== ACAA1 acetyl-CoA C-acetyltransferase, Felis catus [A0ABI7WP29] ==

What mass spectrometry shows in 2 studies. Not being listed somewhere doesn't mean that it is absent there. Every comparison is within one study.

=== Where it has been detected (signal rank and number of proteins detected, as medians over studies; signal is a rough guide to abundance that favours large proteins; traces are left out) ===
- oocytes; rank 230 of 3200 (1 study)
- renal cortex; rank 210 of 2600 (1 study)
- renal medulla; rank 270 of 2400 (1 study)